# Protein composition of human autopsy left anterior descending coronary artery (rows 1–220 of 883)

Segments of the left anterior descending coronary artery were collected at autopsy from deceased patients. They were homogenized, extensively deglycosylated and analysed by label-free LC-MS/MS. Because the tissue was taken after death, the time between death and sampling (post-mortem interval) can change protein levels, particularly lowering smooth muscle proteins.

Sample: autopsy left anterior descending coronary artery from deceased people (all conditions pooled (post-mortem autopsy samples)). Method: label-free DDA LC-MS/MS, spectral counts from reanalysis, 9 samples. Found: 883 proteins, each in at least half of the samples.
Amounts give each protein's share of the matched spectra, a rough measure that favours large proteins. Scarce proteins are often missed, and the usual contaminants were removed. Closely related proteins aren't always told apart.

| rank | gene | name | abundance (%) |
| --- | --- | --- | --- |
| 1 | AHNAK | Neuroblast differentiation-associated protein AHNAK | 2.4 |
| 2 | MYH11 | Myosin-11 | 2.3 |
| 3 | ALB | Albumin | 2 |
| 4 | FLNA | Filamin-A | 1.9 |
| 5 | VIM | Vimentin | 1.9 |
| 6 | HSPG2 | Basement membrane-specific heparan sulfate proteoglycan core protein | 1.7 |
| 7 | FN1 | Fibronectin | 1.5 |
| 8 | MYH10 | Myosin-10 | 1.2 |
| 9 | TNXB | Tenascin-X | 1.2 |
| 10 | COL6A3 | Collagen alpha-3(VI) chain | 1.1 |
| 11 | VCAN | Versican core protein | 1 |
| 12 | TF | Serotransferrin | 0.94 |
| 13 | MYH9 | Myosin-9 | 0.93 |
| 14 | TAGLN | Transgelin | 0.9 |
| 15 | SPTAN1 | Spectrin alpha chain, non-erythrocytic 1 | 0.87 |
| 16 | ACTA2 | Actin, aortic smooth muscle | 0.82 |
| 17 | LMNA | Prelamin-A/C | 0.73 |
| 18 | VCL | Vinculin | 0.65 |
| 19 | TPM1 | Tropomyosin alpha-1 chain | 0.63 |
| 20 | HBB | Hemoglobin subunit beta | 0.62 |
| 21 | GAPDH | Glyceraldehyde-3-phosphate dehydrogenase | 0.6 |
| 22 | LAMA5 | Laminin subunit alpha-5 | 0.6 |
| 23 | HBA1 | Hemoglobin subunit alpha | 0.58 |
| 24 | TLN1 | Talin-1 | 0.58 |
| 25 | TNC | Tenascin | 0.57 |
| 26 | OGN | Mimecan | 0.57 |
| 27 | BGN | Biglycan | 0.57 |
| 28 | C3 | Complement C3 | 0.56 |
| 29 | PLEC | Plectin | 0.53 |
| 30 | GSN | Gelsolin | 0.51 |
| 31 | LAMC1 | Laminin subunit gamma-1 | 0.5 |
| 32 | LAMB2 | Laminin subunit beta-2 | 0.49 |
| 33 | CFH | Complement factor H | 0.48 |
| 34 | TPM2 | Tropomyosin beta chain | 0.48 |
| 35 | PRELP | Prolargin | 0.47 |
| 36 | FGB | Fibrinogen beta chain | 0.46 |
| 37 | PKM | Pyruvate kinase PKM | 0.44 |
| 38 | COL4A2 | Collagen alpha-2(IV) chain | 0.43 |
| 39 | MYL9 | Myosin regulatory light polypeptide 9 | 0.43 |
| 40 | CNN1 | Calponin-1 | 0.43 |
| 41 | LUM | Lumican | 0.42 |
| 42 | COL6A1 | Collagen alpha-1(VI) chain | 0.42 |
| 43 | ANXA2 | Annexin A2 | 0.42 |
| 44 | HPX | Hemopexin | 0.41 |
| 45 | VCP | Transitional endoplasmic reticulum ATPase | 0.41 |
| 46 | ENO1 | Alpha-enolase | 0.41 |
| 47 | COL14A1 | Collagen alpha-1(XIV) chain | 0.41 |
| 48 | DES | Desmin | 0.4 |
| 49 | HSPA5 | Endoplasmic reticulum chaperone BiP | 0.38 |
| 50 | APOA1 | Apolipoprotein A-I | 0.37 |
| 51 | FGA | Fibrinogen alpha chain | 0.37 |
| 52 | PDIA3 | Protein disulfide-isomerase A3 | 0.37 |
| 53 | FGG | Fibrinogen gamma chain | 0.36 |
| 54 | TINAGL1 | Tubulointerstitial nephritis antigen-like | 0.36 |
| 55 | SERPINC1 | Antithrombin-III | 0.36 |
| 56 | EMILIN1 | EMILIN-1 | 0.35 |
| 57 | SERPINA1 | Alpha-1-antitrypsin | 0.34 |
| 58 | COL1A1 | Collagen alpha-1(I) chain | 0.34 |
| 59 | HSPA1A | Heat shock 70 kDa protein 1A | 0.34 |
| 60 | COL4A1 | Collagen alpha-1(IV) chain | 0.34 |
| 61 | COL18A1 | Collagen alpha-1(XVIII) chain | 0.33 |
| 62 | POSTN | Periostin | 0.33 |
| 63 | NID1 | Nidogen-1 | 0.33 |
| 64 | ATP5F1B | ATP synthase F(1) complex subunit beta, mitochondrial | 0.33 |
| 65 | FLNC | Filamin-C | 0.33 |
| 66 | DCN | Decorin | 0.33 |
| 67 | MSN | Moesin | 0.33 |
| 68 | COL6A2 | Collagen alpha-2(VI) chain | 0.32 |
| 69 | MYL6 | Myosin light polypeptide 6 | 0.32 |
| 70 | IGHG3 | Immunoglobulin heavy constant gamma 3 | 0.32 |
| 71 | H4C1 | Histone H4 | 0.32 |
| 72 | COL12A1 | Collagen alpha-1(XII) chain | 0.32 |
| 73 | P0DOX7 | Immunoglobulin kappa light chain | 0.32 |
| 74 | HSPB1 | Heat shock protein beta-1 | 0.31 |
| 75 | ACTN4 | Alpha-actinin-4 | 0.31 |
| 76 | HSPD1 | 60 kDa heat shock protein, mitochondrial | 0.31 |
| 77 | P4HB | Protein disulfide-isomerase | 0.3 |
| 78 | COL1A2 | Collagen alpha-2(I) chain | 0.3 |
| 79 | ATP5F1A | ATP synthase F(1) complex subunit alpha, mitochondrial | 0.3 |
| 80 | CP | Ceruloplasmin | 0.29 |
| 81 | HP | Haptoglobin | 0.28 |
| 82 | C4B | Complement C4-B | 0.28 |
| 83 | LMNB2 | Lamin-B2 | 0.28 |
| 84 | PLG | Plasminogen | 0.27 |
| 85 | CFL1 | Cofilin-1 | 0.27 |
| 86 | CAVIN1 | Caveolae-associated protein 1 | 0.27 |
| 87 | ALDOA | Fructose-bisphosphate aldolase A | 0.27 |
| 88 | SPTBN1 | Spectrin beta chain, non-erythrocytic 1 | 0.26 |
| 89 | CLU | Clusterin | 0.26 |
| 90 | TAGLN2 | Transgelin-2 | 0.26 |
| 91 | HSPA8 | Heat shock cognate 71 kDa protein | 0.26 |
| 92 | GC | Vitamin D-binding protein | 0.25 |
| 93 | TUBB | Tubulin beta chain | 0.25 |
| 94 | VTN | Vitronectin | 0.25 |
| 95 | CALD1 | Caldesmon | 0.25 |
| 96 | PPIA | Peptidyl-prolyl cis-trans isomerase A | 0.25 |
| 97 | ABI3BP | Target of Nesh-SH3 | 0.25 |
| 98 | APOA4 | Apolipoprotein A-IV | 0.25 |
| 99 | ANXA1 | Annexin A1 | 0.24 |
| 100 | TPI1 | Triosephosphate isomerase | 0.23 |
| 101 | TTR | Transthyretin | 0.23 |
| 102 | A2M | Alpha-2-macroglobulin | 0.23 |
| 103 | LGALS1 | Galectin-1 | 0.23 |
| 104 | FABP4 | Fatty acid-binding protein, adipocyte | 0.22 |
| 105 | ORM1 | Alpha-1-acid glycoprotein 1 | 0.22 |
| 106 | KNG1 | Kininogen-1 | 0.22 |
| 107 | DPYSL3 | Dihydropyrimidinase-related protein 3 | 0.22 |
| 108 | HADHB | Trifunctional enzyme subunit beta, mitochondrial | 0.22 |
| 109 | PLIN4 | Perilipin-4 | 0.22 |
| 110 | HSP90B1 | Endoplasmin | 0.22 |
| 111 | ANXA6 | Annexin A6 | 0.22 |
| 112 | ADH1B | All-trans-retinol dehydrogenase [NAD(+)] ADH1B | 0.22 |
| 113 | FBN1 | Fibrillin-1 | 0.21 |
| 114 | ACTN1 | Alpha-actinin-1 | 0.21 |
| 115 | PEBP1 | Phosphatidylethanolamine-binding protein 1 | 0.21 |
| 116 | H2BC5 | Histone H2B type 1-D | 0.21 |
| 117 | CALM1 | Calmodulin-1 | 0.21 |
| 118 | HRG | Histidine-rich glycoprotein | 0.21 |
| 119 | P0DOX5 | Immunoglobulin gamma-1 heavy chain | 0.2 |
| 120 | ACTB | Actin, cytoplasmic 1 | 0.2 |
| 121 | APOB | Apolipoprotein B-100 | 0.2 |
| 122 | HADHA | Trifunctional enzyme subunit alpha, mitochondrial | 0.2 |
| 123 | A1BG | Alpha-1B-glycoprotein | 0.19 |
| 124 | IGLC2 | Immunoglobulin lambda constant 2 | 0.19 |
| 125 | TGFBI | Transforming growth factor-beta-induced protein ig-h3 | 0.19 |
| 126 | IQGAP1 | Ras GTPase-activating-like protein IQGAP1 | 0.19 |
| 127 | LTBP2 | Latent-transforming growth factor beta-binding protein 2 | 0.19 |
| 128 | AKAP12 | A-kinase anchor protein 12 | 0.18 |
| 129 | IGHM | Immunoglobulin heavy constant mu | 0.18 |
| 130 | CRYAB | Alpha-crystallin B chain | 0.18 |
| 131 | MDH2 | Malate dehydrogenase, mitochondrial | 0.18 |
| 132 | F2 | Prothrombin | 0.18 |
| 133 | SORBS2 | Sorbin and SH3 domain-containing protein 2 | 0.18 |
| 134 | PRDX1 | Peroxiredoxin-1 | 0.18 |
| 135 | IGHA1 | Immunoglobulin heavy constant alpha 1 | 0.18 |
| 136 | PFN1 | Profilin-1 | 0.18 |
| 137 | FMOD | Fibromodulin | 0.18 |
| 138 | ANXA5 | Annexin A5 | 0.17 |
| 139 | TUBA1B | Tubulin alpha-1B chain | 0.17 |
| 140 | CAP1 | Adenylyl cyclase-associated protein 1 | 0.17 |
| 141 | PARK7 | Parkinson disease protein 7 | 0.17 |
| 142 | HSPA9 | Stress-70 protein, mitochondrial | 0.17 |
| 143 | DSTN | Destrin | 0.17 |
| 144 | PGK1 | Phosphoglycerate kinase 1 | 0.17 |
| 145 | CALR | Calreticulin | 0.17 |
| 146 | CAT | Catalase | 0.16 |
| 147 | MAP4 | Microtubule-associated protein 4 | 0.16 |
| 148 | EEF1A1 | Elongation factor 1-alpha 1 | 0.16 |
| 149 | PLIN1 | Perilipin-1 | 0.16 |
| 150 | CKB | Creatine kinase B-type | 0.16 |
| 151 | APOE | Apolipoprotein E | 0.16 |
| 152 | CMA1 | Chymase | 0.16 |
| 153 | LAMA4 | Laminin subunit alpha-4 | 0.15 |
| 154 | CSRP1 | Cysteine and glycine-rich protein 1 | 0.15 |
| 155 | NCL | Nucleolin | 0.15 |
| 156 | MFGE8 | Lactadherin | 0.15 |
| 157 | CFB | Complement factor B | 0.15 |
| 158 | ACAN | Aggrecan core protein | 0.15 |
| 159 | EHD2 | EH domain-containing protein 2 | 0.15 |
| 160 | HNRNPA2B1 | Heterogeneous nuclear ribonucleoproteins A2/B1 | 0.15 |
| 161 | TGM2 | Protein-glutamine gamma-glutamyltransferase 2 | 0.15 |
| 162 | SERPINA3 | Alpha-1-antichymotrypsin | 0.15 |
| 163 | TNS1 | Tensin-1 | 0.15 |
| 164 | THBS1 | Thrombospondin-1 | 0.15 |
| 165 | SERPINH1 | Serpin H1 | 0.15 |
| 166 | TPM4 | Tropomyosin alpha-4 chain | 0.15 |
| 167 | BLVRB | Flavin reductase (NADPH) | 0.15 |
| 168 | HNRNPM | Heterogeneous nuclear ribonucleoprotein M | 0.15 |
| 169 | BCAM | Basal cell adhesion molecule | 0.15 |
| 170 | MB | Myoglobin | 0.14 |
| 171 | C9 | Complement component C9 | 0.14 |
| 172 | AHSG | Alpha-2-HS-glycoprotein | 0.14 |
| 173 | PHB2 | Prohibitin-2 | 0.14 |
| 174 | ACAA2 | 3-ketoacyl-CoA thiolase, mitochondrial | 0.14 |
| 175 | AK1 | Adenylate kinase isoenzyme 1 | 0.14 |
| 176 | COL15A1 | Collagen alpha-1(XV) chain | 0.14 |
| 177 | PDIA4 | Protein disulfide-isomerase A4 | 0.14 |
| 178 | THBS2 | Thrombospondin-2 | 0.14 |
| 179 | ITIH4 | Inter-alpha-trypsin inhibitor heavy chain H4 | 0.14 |
| 180 | DPYSL2 | Dihydropyrimidinase-related protein 2 | 0.13 |
| 181 | NID2 | Nidogen-2 | 0.13 |
| 182 | SORBS1 | Sorbin and SH3 domain-containing protein 1 | 0.13 |
| 183 | AMBP | Protein AMBP | 0.13 |
| 184 | AZGP1 | Zinc-alpha-2-glycoprotein | 0.13 |
| 185 | PRDX2 | Peroxiredoxin-2 | 0.13 |
| 186 | HTRA1 | Serine protease HTRA1 | 0.13 |
| 187 | CTSD | Cathepsin D | 0.13 |
| 188 | SOD3 | Extracellular superoxide dismutase [Cu-Zn] | 0.13 |
| 189 | H1-2 | Histone H1.2 | 0.13 |
| 190 | CTSG | Cathepsin G | 0.13 |
| 191 | AEBP1 | Adipocyte enhancer-binding protein 1 | 0.13 |
| 192 | HSPB6 | Heat shock protein beta-6 | 0.12 |
| 193 | PRDX5 | Peroxiredoxin-5, mitochondrial | 0.12 |
| 194 | H3C1 | Histone H3.1 | 0.12 |
| 195 | TKT | Transketolase | 0.12 |
| 196 | WDR1 | WD repeat-containing protein 1 | 0.12 |
| 197 | ALDOB | Fructose-bisphosphate aldolase B | 0.12 |
| 198 | LTBP1 | Latent-transforming growth factor beta-binding protein 1 | 0.12 |
| 199 | IDH1 | Isocitrate dehydrogenase [NADP] cytoplasmic | 0.12 |
| 200 | PRKAR2A | cAMP-dependent protein kinase type II-alpha regulatory subunit | 0.12 |
| 201 | FHL1 | Four and a half LIM domains protein 1 | 0.12 |
| 202 | HBD | Hemoglobin subunit delta | 0.12 |
| 203 | ITGA1 | Integrin alpha-1 | 0.12 |
| 204 | TMOD1 | Tropomodulin-1 | 0.12 |
| 205 | CA1 | Carbonic anhydrase 1 | 0.11 |
| 206 | CAVIN3 | Caveolae-associated protein 3 | 0.11 |
| 207 | ECHS1 | Enoyl-CoA hydratase, mitochondrial | 0.11 |
| 208 | APOH | Beta-2-glycoprotein 1 | 0.11 |
| 209 | PRPH | Peripherin | 0.11 |
| 210 | STIP1 | Stress-induced-phosphoprotein 1 | 0.11 |
| 211 | CDH13 | Cadherin-13 | 0.11 |
| 212 | RPS4X | Small ribosomal subunit protein eS4, X isoform | 0.11 |
| 213 | DPT | Dermatopontin | 0.11 |
| 214 | PRKCSH | Glucosidase 2 subunit beta | 0.11 |
| 215 | LPP | Lipoma-preferred partner | 0.11 |
| 216 | ACO2 | Aconitate hydratase, mitochondrial | 0.11 |
| 217 | CLEC3B | Tetranectin | 0.11 |
| 218 | NPM1 | Nucleophosmin | 0.11 |
| 219 | SNCG | Gamma-synuclein | 0.11 |
| 220 | ITIH2 | Inter-alpha-trypsin inhibitor heavy chain H2 | 0.11 |

The top of the list is a mix of vascular smooth muscle contractile and cytoskeletal proteins (MYH11, ACTA2, TAGLN, CNN1, DES, MYL9) and extracellular matrix and basement-membrane components (HSPG2, laminins, collagen VI, versican, biglycan, lumican, mimecan), as expected for an arterial wall. Blood proteins such as albumin, hemoglobins, fibrinogen, transferrin and complement C3 rank high, reflecting blood retained in the vessel and plasma proteins taken up by the wall. The presence of FABP4 may partly reflect adherent perivascular fat, and post-mortem changes can shift the relative amounts of smooth muscle and plasma proteins. Values are each protein's share of the total spectral counts, not absolute amounts.